== Phosphatidylinositol transfer protein alpha isoform (PITPNA) in Bos taurus [Q2HJ54] ==

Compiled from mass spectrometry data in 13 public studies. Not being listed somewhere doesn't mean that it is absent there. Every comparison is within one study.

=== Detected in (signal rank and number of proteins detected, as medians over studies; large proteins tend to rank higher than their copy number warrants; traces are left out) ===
submandibular gland [rank 610 of 3100 (1 study)]
vitreous humor [rank 380 of 1200 (1 study)]
myoblasts [rank 870 of 4800 (1 study)]
sperm [rank 710 of 2100 (2 studies, 530 to 900)]
kidney [rank 1100 of 5200 (1 study)]
arcuate nucleus [rank 1100 of 4300 (1 study)]
blastocyst [rank 900 of 2300 (1 study)]
granulosa cells [rank 1200 of 4100 (1 study)]
anterior pituitary [rank 1200 of 3800 (1 study)]
rumen epithelium [rank 1200 of 3000 (1 study)]
testis [rank 2000 of 4400 (1 study)]

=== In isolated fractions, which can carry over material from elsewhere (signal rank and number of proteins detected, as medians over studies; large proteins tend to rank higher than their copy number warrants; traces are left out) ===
vitreous humor, extracellular vesicles [rank 140 of 970 (1 study)]
seminal plasma, extracellular vesicles [rank 380 of 1800 (1 study)]

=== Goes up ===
pools of 4 in vivo-developed embryos from Holstein donor cows | blastocyst vs 8-12 cell stage | 5.5-fold (n=4)